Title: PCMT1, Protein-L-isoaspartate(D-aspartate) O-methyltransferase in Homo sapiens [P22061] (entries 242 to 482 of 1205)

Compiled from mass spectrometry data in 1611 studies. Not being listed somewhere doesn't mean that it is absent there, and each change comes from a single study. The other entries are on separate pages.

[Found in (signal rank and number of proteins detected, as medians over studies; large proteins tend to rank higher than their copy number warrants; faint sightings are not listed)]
P12-ICHIKAWA cells  #550 of 3300 (1 study)
SW620 cells  #680 of 5000 (6 studies, 520 to 920)
EBC-1 cells  #680 of 5000 (2 studies, 530 to 820)
AsPC-1 cells  #610 of 4000 (3 studies, 420 to 980)
U-87 MG cells  #690 of 5200 (4 studies, 15 to 1500)
choroid plexus organoids  #760 of 6300 (1 study)
Huh1 cells  #740 of 5900 (2 studies, 530 to 950)
left atrial appendage  #450 of 2200 (1 study)
coronary artery endothelial cells  #600 of 3900 (4 studies, 540 to 900)
kidney endothelial cells  #890 of 8500 (1 study)
PLB-985 cells  #750 of 5900 (1 study)
CD4+CCR6+ T cells  #690 of 5000 (1 study)
iris  #510 of 2800 (1 study)
cortical organoids  #680 of 4800 (5 studies, 520 to 1800)
HepG2 cells  #740 of 5800 (21 studies, middle half 590 to 1000)
HSB-2 cells  #560 of 3300 (1 study)
BE(2)-C cells  #720 of 5400 (2 studies, 530 to 910)
AML cells  #750 of 5800 (4 studies, 560 to 2100)
HEK293T cells (Homo sapiens with Human immunodeficiency virus 1)  #290 of 890 (1 study)
pericytes (Homo sapiens with Severe acute respiratory syndrome coronavirus 2)  #790 of 6500 (1 study)
lung microvascular endothelial cells  #670 of 4600 (1 study)
myoblasts (Homo sapiens with Zika virus)  #560 of 3300 (1 study)
frontal lobe  #540 of 3000 (1 study)
colorectal cancer organoids  #670 of 4600 (4 studies, 330 to 1200)
myoblasts  #510 of 2700 (2 studies, 430 to 590)
AGS cells  #720 of 5300 (3 studies, 560 to 830)
podocytes  #490 of 2400 (1 study)
olfactory bulb  #550 of 3000 (2 studies, 200 to 890)
fibroblasts (Homo sapiens with human cytomegalovirus)  #800 of 6600 (1 study)
Caco-2 cells  #670 of 4500 (7 studies, 460 to 1200)
astrocytes  #630 of 4000 (3 studies, 500 to 1500)
peripheral blood leukemia cells  #750 of 5600 (3 studies, 750 to 930)
1321N1 cells  #1000 of 11000 (1 study)
A-498 cells  #730 of 5300 (2 studies, 710 to 750)
MCF-7 cells  #650 of 4200 (35 studies, middle half 480 to 840)
kidney tubular epithelial cells  #960 of 9200 (1 study)
WPMY-1 cells  #560 of 3100 (1 study)
SK-N-SH cells (Homo sapiens with Severe acute respiratory syndrome coronavirus 2)  #680 of 4600 (1 study)
TEX cells  #830 of 6800 (1 study)
alveolar type 2 epithelial cells  #510 of 2600 (1 study)
HUVEC  #800 of 6300 (6 studies, 620 to 1100)
HUVEC-CS cells  #780 of 5900 (1 study)
circulating osteoprogenitor cells  #540 of 2900 (1 study)
prostate  #510 of 2500 (3 studies, 470 to 570)
liver endothelial cells  #940 of 8400 (1 study)
bronchial epithelial cells  #620 of 3700 (3 studies, 610 to 730)
HBEC3-KT cells  #700 of 4600 (1 study)
head and neck squamous cell carcinoma tumor  #980 of 9200 (1 study)
A549 cells (Homo sapiens with Influenza A virus)  #860 of 7100 (4 studies, 810 to 1900)
Huh7 cells (Homo sapiens with SARS coronavirus)  #820 of 6500 (1 study)
CD8+ T cell clones  #550 of 2800 (1 study)
prostate cancer cells  #860 of 7100 (3 studies, 580 to 1500)
A375R cells  #770 of 5600 (1 study)
pericytes (Homo sapiens with Human immunodeficiency virus 1 with Severe acute respiratory syndrome coronavirus 2)  #830 of 6500 (1 study)
tear fluid  #570 of 3100 (4 studies, 440 to 850)
neural progenitor cells  #780 of 5700 (5 studies, 600 to 1500)
memory T cells  #770 of 5500 (1 study)
22Rv1 cells  #740 of 5100 (9 studies, middle half 460 to 840)
2102Ep cells  #590 of 3200 (1 study)
HFFF-TERT fibroblasts (Homo sapiens with Human betaherpesvirus 5)  #870 of 7000 (2 studies, 610 to 1100)
JJN-3 cells  #960 of 8400 (1 study)
Hep3B2.1-7 cells  #850 of 6600 (1 study)
induced regulatory T cells  #620 of 3500 (1 study)
ChiPS4 cells  #650 of 3900 (1 study)
Huh7 cells  #870 of 6900 (13 studies, middle half 740 to 1100)
SW480 and SW620 cells  #640 of 3700 (1 study)
HFFF-TERT fibroblasts  #870 of 6900 (2 studies, 830 to 910)
IMR-90 cells  #910 of 7500 (1 study)
aortic endothelial cells  #830 of 6100 (2 studies, 670 to 980)
lung endothelial cells  #970 of 8500 (1 study)
LS180 cells  #1100 of 11000 (1 study)
brainstem  #670 of 4000 (1 study)
SiHa cells (Homo sapiens with Human papillomavirus type 16)  #660 of 3900 (1 study)
blood outgrowth endothelial cells  #970 of 8300 (1 study)
HPDE cells  #530 of 2500 (1 study)
SUM159PT cells  #790 of 5600 (6 studies, 390 to 1200)
brain endothelial cells  #980 of 8500 (1 study)
KYSE-270 cells  #970 of 8300 (1 study)
temporal cortex  #740 of 4800 (2 studies, 550 to 930)
HCA2 fibroblasts  #470 of 2000 (1 study)
epidermis of skin equivalent  #650 of 3700 (1 study)
LNCaP-abl cells  #460 of 1900 (1 study)
naive B cells  #620 of 3300 (2 studies, 480 to 750)
HFFF-TERT fibroblasts (Homo sapiens with Vaccinia virus)  #890 of 6900 (2 studies, 880 to 900)
LX-2 cells  #920 of 7300 (2 studies, 520 to 1300)
sperm  #550 of 2600 (9 studies, middle half 300 to 740)
kidney tubules  #760 of 5000 (1 study)
gastric cancer cell lines  #930 of 7500 (1 study)
monocyte-derived macrophages  #710 of 4300 (9 studies, middle half 640 to 820)
cardiac endothelial cells  #990 of 8400 (1 study)
A549 cells (Homo sapiens with Severe acute respiratory syndrome coronavirus 2)  #690 of 4100 (4 studies, 610 to 1400)
cerebral arteries  #220 of 430 (1 study)
peripheral blood AML blasts  #810 of 5500 (1 study)
neural stem cells  #1000 of 8400 (2 studies, 610 to 1400)
GSC456 glioblastoma stem cells  #910 of 7000 (1 study)
cholangiocytes  #940 of 7500 (1 study)
A1847 cells  #720 of 4400 (1 study)
HMC3 cells  #980 of 8100 (2 studies, 810 to 1200)
monocyte-derived mature dendritic cells (Homo sapiens with Human alphaherpesvirus 2)  #680 of 3900 (1 study)
tonsil  #650 of 3600 (2 studies, 360 to 950)
HFFF2 cells (Homo sapiens with Human betaherpesvirus 5)  #900 of 6800 (1 study)
coronary artery smooth muscle cells  #660 of 3600 (2 studies, 590 to 720)
epidermal keratinocytes  #600 of 2900 (3 studies, 320 to 1200)
monocyte-derived mature dendritic cells (Homo sapiens with Human alphaherpesvirus 1)  #680 of 3900 (1 study)
NB1 cells  #1000 of 8300 (2 studies, 710 to 1300)
adipose tissue mast cells  #600 of 3000 (1 study)
trigeminal ganglion  #520 of 2300 (1 study)
lymphoma cell lines  #1000 of 9100 (1 study)
cancer-associated fibroblasts  #900 of 6700 (2 studies, 740 to 1100)
PC-3 cells  #840 of 5800 (10 studies, middle half 670 to 950)
coronary artery  #330 of 880 (1 study)
THP-1 cells (Homo sapiens with Mycobacterium marinum)  #610 of 3100 (1 study)
EA.hy926 cells  #980 of 7900 (2 studies, 950 to 1000)
ME-1 cells  #840 of 5800 (1 study)
ES-2 cells  #770 of 4800 (1 study)
OMM2.5 cells  #640 of 3400 (1 study)
GP2d cells  #880 of 6200 (1 study)
NT2 cells  #870 of 6100 (2 studies, 540 to 1200)
patient-derived glioblastoma cells  #710 of 4100 (1 study)
cancer cell lines  #930 of 6900 (2 studies, 800 to 1100)
NCI-H2030 cells  #840 of 5600 (2 studies, 700 to 970)
HFF-1 cells (Homo sapiens with Monkeypox virus)  #620 of 3000 (1 study)
HaCaT cells  #700 of 3900 (7 studies, 370 to 910)
cerebral organoids  #820 of 5400 (9 studies, middle half 550 to 1100)
MKL-1 cells (Homo sapiens with Merkel cell polyomavirus)  #700 of 3900 (1 study)
WM-266-4 cells  #560 of 2500 (1 study)
bone marrow mesenchymal stromal cells  #780 of 4800 (2 studies, 480 to 1100)
SW480 cells  #900 of 6500 (9 studies, middle half 700 to 1200)
OCI cells  #600 of 2900 (1 study)
MCF10A cells  #760 of 4500 (10 studies, middle half 640 to 1100)
brown adipocytes  #620 of 3100 (1 study)
KG-1 cells  #880 of 6000 (1 study)
MDA-MB-468 cells  #840 of 5600 (5 studies, 580 to 1300)
HFF-1 cells  #780 of 4700 (4 studies, 610 to 1000)
bone marrow plasma cells  #800 of 4900 (2 studies, 660 to 930)
Caco-2 cells (Homo sapiens with Severe acute respiratory syndrome coronavirus 2)  #810 of 5100 (4 studies, 410 to 1300)
pancreatic ductal adenocarcinoma xenograft (Homo sapiens with Mus musculus)  #610 of 2800 (1 study)
leukocytes  #340 of 880 (1 study)
low-density neutrophils  #650 of 3200 (1 study)
B-ALL cells  #490 of 1800 (1 study)
NCI-H1650 cells  #670 of 3300 (1 study)
MelJuSo cells  #820 of 5000 (2 studies, 470 to 1200)
H1975 cells  #630 of 3000 (1 study)
brain capillary  #230 of 390 (1 study)
HD-MB03 cells  #760 of 4300 (2 studies, 460 to 1100)
dermal fibroblasts  #850 of 5300 (10 studies, middle half 610 to 1200)
bone marrow  #720 of 3800 (2 studies, 700 to 740)
monocyte-derived mature dendritic cells  #720 of 3900 (1 study)
bone marrow leukemic blasts  #540 of 2200 (1 study)
Huh7 cells (Homo sapiens with Severe acute respiratory syndrome coronavirus 2)  #890 of 5900 (2 studies, 400 to 1400)
ABC-1 cells  #670 of 3300 (1 study)
LPS141 cells  #950 of 6600 (1 study)
pancreatic β-like cell spheroids  #570 of 2400 (1 study)
keratinocytes  #750 of 4100 (6 studies, 540 to 1000)
skin fibroblasts  #750 of 4100 (9 studies, middle half 640 to 1300)
NCI-H1975 cells  #870 of 5500 (2 studies, 640 to 1100)
Jurkat cells  #900 of 5900 (18 studies, middle half 670 to 1100)
umbilical vein endothelial cells  #760 of 4100 (6 studies, 480 to 1100)
MOLT-4 cells  #880 of 5600 (2 studies, 660 to 1100)
lymph node perfusate  #450 of 1500 (1 study)
peripheral blood mononuclear cells  #910 of 5900 (5 studies, 350 to 1600)
adipose-derived stem cells  #660 of 3100 (1 study)
naive pluripotent stem cells  #780 of 4300 (1 study)
HAP1 cells  #1000 of 7000 (12 studies, middle half 550 to 1300)
chronic lymphocytic leukemia cells  #740 of 3800 (3 studies, 510 to 770)
EOL-1 cells  #910 of 5900 (1 study)
activated CD4+ T cells  #700 of 3400 (1 study)
pancreatic stellate cells  #610 of 2600 (2 studies, 400 to 830)
BEAS-2B cells  #600 of 2500 (3 studies, 530 to 610)
limbal epithelial stem cells  #770 of 4100 (1 study)
neural retina  #340 of 810 (1 study)
mitral valve  #520 of 1900 (2 studies, 430 to 610)
HaCaT cells (Homo sapiens with Human alphaherpesvirus 1)  #920 of 5800 (1 study)
pluripotent stem cells  #910 of 5600 (1 study)
BxPC-3 cells  #700 of 3300 (3 studies, 680 to 860)
MOLM-13 cells  #840 of 4800 (4 studies, 630 to 1200)
kidney tubulointerstitium  #1000 of 6800 (1 study)
adipocytes  #740 of 3700 (2 studies, 700 to 790)
H441 cells  #1100 of 7600 (3 studies, 290 to 1300)
RD cells  #1100 of 7700 (2 studies, 1000 to 1200)
kidney organoids  #760 of 3800 (2 studies, 700 to 820)
SUIT-2.028 cells  #510 of 1700 (1 study)
dermal microvascular endothelial cells  #1000 of 6700 (2 studies, 700 to 1300)
MCF7 and T47D cells  #1100 of 7400 (1 study)
RPE1 cells  #760 of 3800 (4 studies, 490 to 1100)
occipital artery  #800 of 4200 (1 study)
MDA-MB-231 cells  #800 of 4200 (39 studies, middle half 610 to 1000)
ReN-derived astrocytes  #600 of 2300 (1 study)
dental pulp  #360 of 870 (1 study)
valve interstitial cells  #1100 of 7600 (1 study)
CaOV3 cells  #880 of 5000 (1 study)
mature monocyte-derived dendritic cells (Homo sapiens with human herpesvirus 2)  #770 of 3800 (1 study)
RPMI-8226 cells  #870 of 4900 (3 studies, 740 to 1200)
iPSC-derived neuronal cells  #1100 of 7600 (1 study)
HPB-ALL cells  #710 of 3200 (1 study)
iPSC-derived neurons  #1000 of 6800 (6 studies, 510 to 2600)
brain microvascular endothelial cells  #870 of 4900 (5 studies, 740 to 970)
LOUCY cells  #760 of 3600 (1 study)
DKFZ-BT66 cells  #950 of 5700 (1 study)
breast  #640 of 2600 (5 studies, 360 to 1400)
gastric tumor stroma  #500 of 1500 (1 study)
iPSC-derived retinal pigment epithelium  #1100 of 7600 (1 study)
HCT116 cells  #900 of 5100 (34 studies, middle half 690 to 1200)
esophagus  #860 of 4600 (4 studies, 570 to 1100)
organotypic epidermis  #1000 of 6700 (1 study)
peripheral blood leukocytes  #800 of 4100 (1 study)
THP-1 cells  #840 of 4400 (20 studies, middle half 520 to 1000)
cerebellar cortex  #490 of 1500 (1 study)
H1688 cells  #590 of 2200 (1 study)
SNU-C5 cells (Homo sapiens with Escherichia coli)  #1200 of 9100 (1 study)
ovarian tumor  #1100 of 7300 (3 studies, 970 to 1100)
breast tumor  #720 of 3200 (9 studies, middle half 650 to 840)
pancreatic islets  #870 of 4700 (3 studies, 790 to 930)
cardiac organoids  #920 of 5200 (2 studies, 850 to 1000)
Purkinje cells  #740 of 3400 (1 study)
neuroblastoma cells  #660 of 2700 (2 studies, 380 to 950)
SNU-475 cells  #410 of 1000 (1 study)
OCI-AML5 cells  #980 of 5900 (1 study)
A549 cells (Homo sapiens with Influenza B virus)  #930 of 5300 (1 study)
MDA-MB-436 cells  #520 of 1600 (1 study)
RS4;11 cells  #980 of 5800 (1 study)
B cells  #690 of 2900 (3 studies, 480 to 1500)
cardiac fibroblasts  #730 of 3200 (2 studies, 720 to 730)
NCI-H1568 cells  #1100 of 7200 (1 study)
U2OS cells  #910 of 5000 (19 studies, middle half 650 to 1200)
LS1034 cells  #1100 of 7900 (1 study)
dermis  #550 of 1800 (2 studies, 520 to 570)
aortic smooth muscle cells  #940 of 5300 (1 study)
gingival crevicular fluid (Homo sapiens with microbial community)  #640 of 2500 (1 study)
patient-derived tumoroids  #1100 of 6600 (1 study)
foreskin fibroblasts  #710 of 3000 (3 studies, 670 to 1700)
pancreatic duct-like organoids  #930 of 5200 (2 studies, 790 to 1100)
carotid atherosclerotic plaque  #720 of 3000 (2 studies, 630 to 800)
CD34+ bone marrow cells  #840 of 4100 (1 study)
iPSC-derived endothelial cells  #1100 of 6700 (1 study)
pericytes  #1100 of 6500 (1 study)
glomeruli  #520 of 1600 (3 studies, 460 to 550)
SNU-C5 cells  #1200 of 8000 (1 study)
brain organoids (Homo sapiens with Oropouche virus)  #950 of 5200 (1 study)
meninges  #690 of 2800 (2 studies, 510 to 870)
HFE145 cells  #640 of 2400 (1 study)